== Mus musculus Battenin (Cln3) ==

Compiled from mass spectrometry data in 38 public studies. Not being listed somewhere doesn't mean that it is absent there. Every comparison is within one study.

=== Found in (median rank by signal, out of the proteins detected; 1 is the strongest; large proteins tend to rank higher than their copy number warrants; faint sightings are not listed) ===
• liver-recruited macrophages | #1800 of 4600 (1 study)
• pancreatic cancer cells | #2300 of 7100 (1 study)
• cultured microglia | #2800 of 7000 (1 study)
• immortalized bone marrow-derived macrophages | #2800 of 6300 (1 study)
• alveolar macrophages | #2500 of 4000 (1 study)
• blood myeloid cells | #3100 of 6000 (1 study)
• mast cells | #3500 of 6600 (1 study)
• reprogrammed hepatocytes | #2700 of 3800 (1 study)
• RAW264.7 cells | #3500 of 6200 (1 study)
• splenic red pulp macrophages | #3700 of 6400 (1 study)
• preosteoclasts | #3500 of 5600 (1 study)
• J774A.1 cells | #3800 of 5900 (1 study)
• BV-2 cells | #4500 of 8100 (1 study)
• bone marrow-derived macrophages | #4000 of 6300 (4 studies, 2600 to 4400)
• spinal cord macrophages | #4600 of 8400 (1 study)
• MIN6 cells | #4700 of 8300 (1 study)
• embryonic fibroblasts | #5100 of 8800 (1 study)
• IMG microglial cells | #5000 of 8100 (1 study)
• spinal cord stem cell cultures | #4900 of 7700 (1 study)
• microglia | #4800 of 7400 (3 studies, 4700 to 6300)

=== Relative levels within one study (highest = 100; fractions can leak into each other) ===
• cultured microglia 100, BV-2 cells 36, microglia 22

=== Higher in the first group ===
• MYCi361 vs untreated, both activated [primary B cells from mouse lymph nodes]: 2x (n=3)
• Compound 27 Elovl1 inhibitor (7 days) vs vehicle [membrane fraction of bone marrow cells from INR leukemic mice co-cultured with bone marrow endothelial cells]: 2x (n=3)
• CD3/CD28 activation for 24 h vs non-stimulated, empty vector [primary CD4+ T cells from mice transduced with an empty vector]: 2.4x (n=4)
• CD3/CD28 activation for 48 h vs non-stimulated, empty vector [primary CD4+ T cells from mice transduced with an empty vector]: 2.7x (n=4)
• CD3/CD28 stimulation for 48 h vs not stimulated, Foxk1 knockout [CD8+ T cells from wild-type mice]: 2.7x (n=4)
• Usp30 knockout vs wild type, IL-2 maintained [in vitro activated cytotoxic T lymphocytes from mouse, maintained in IL-2]: 2.3x (n=4)
• LPS (12 h) vs untreated [immortalised bone marrow-derived macrophages (iBMDM) from mice, control sgRNA]: 1.6x (n=4)
• liver-specific Lonp1 knockout vs wild type [liver of mice]: 3.5x (n=3)
• IgE and IL-4 vs untreated [cultured primary mouse mast cells]: 1.9x (n=4)
• APP NL-G-F knock-in vs wild type, 12 months old [CD11b-positive microglia isolated from cerebrum of mice]: 1.9x (n=3)
• CpG vs mock [MutuDC dendritic cell line from mouse]: 2.4x (n=3)
• beta-cell Vps41 knockout vs floxed control [pancreatic islets of female mice]: 3.2x (n=3)
• IL-1β and IL-23 (psoriatic) vs IL-7 alone (homeostatic) [in vitro-expanded IL-17-producing γδ T cells from mouse lymph nodes]: 2.5x (n=12)

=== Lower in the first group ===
• Foxn1 overexpression vs GFP control, both in hypoxia [cultured mouse keratinocytes co-cultured with dermal fibroblasts]: 2.1x
• Cln3Δex7/8 homozygous vs control, at 12 months of age [acutely isolated (CD11b MACS) microglia from mice]: quantified only in control 12 months (n=4)

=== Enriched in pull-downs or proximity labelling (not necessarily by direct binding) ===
• APEX2-CDK3 proximity labeling vs control AAV [biotin-phenol proximity-labeled streptavidin pull-downs from AAV-infected primary mouse cortical neurons]: quantified only in APEX2-CDK3 (n=3)
• 10 µM sterculic acid vs vehicle, no LPS [streptavidin pull-downs of biotin-tetrazine clicked proteins from mouse DC2.4 dendritic cells]: 3.6x (n=3)
• 10 µM sterculic acid vs vehicle, both after 100 ng/mL LPS for 24 h [streptavidin pull-downs of biotin-tetrazine clicked proteins from mouse DC2.4 dendritic cells]: 2.9x (n=3)
• LysoTag lysosome IP vs mock IP, wild-type VPS35 [anti-HA pull-downs from immortalized mouse embryonic fibroblasts]: 90x (n=6)
• LysoTag lysosome IP vs mock IP, VPS35 D620N [anti-HA pull-downs from immortalized mouse embryonic fibroblasts]: 40x (n=6)
• LysoTag lysosome IP vs mock IP [anti-HA pull-downs from homozygous VPS35 D620N knock-in mouse embryonic fibroblasts]: 9.8x (n=6)
• hydroxylamine-treated vs no-hydroxylamine control, untreated cells [acyl-biotin exchange pull-downs from immortalized mouse bone marrow-derived macrophages]: quantified only in untreated HA+ (n=3)
• hydroxylamine-treated vs no-hydroxylamine control, LPS-stimulated cells [acyl-biotin exchange pull-downs from immortalized mouse bone marrow-derived macrophages]: quantified only in LPS HA+ (n=3)
• TMEM192-3xHA anti-HA LysoIP vs untagged background, cells without human APOE [anti-HA lysosome immunoprecipitates from mouse Neuro-2a neuroblastoma cells]: 23000x (n=3)
• TMEM192-3xHA anti-HA LysoIP vs untagged background, cells expressing human APOE3 [anti-HA lysosome immunoprecipitates from mouse Neuro-2a neuroblastoma cells]: 23000x (n=3)
• TMEM192-3xHA anti-HA LysoIP vs untagged background, cells expressing human APOE4 [anti-HA lysosome immunoprecipitates from mouse Neuro-2a neuroblastoma cells]: 6400x (n=3)

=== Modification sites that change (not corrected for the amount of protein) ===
• S14 phosphorylation (Q61124): 450 mOsm/l medium vs 350 mOsm/l control, both at 37 °C [quiescent primary lung fibroblasts from mice, grown to confluence in culture]: 1.8x higher (n=2)
• S21 phosphorylation (Q61124): 450 mOsm/l medium vs 350 mOsm/l control, both at 37 °C [quiescent primary lung fibroblasts from mice, grown to confluence in culture]: 1.5x higher (n=2)
• S21 phosphorylation (Q61124): 32 °C vs 37 °C, both in 350 mOsm/l medium [quiescent primary lung fibroblasts from mice, grown to confluence in culture]: 1.6x higher (n=2)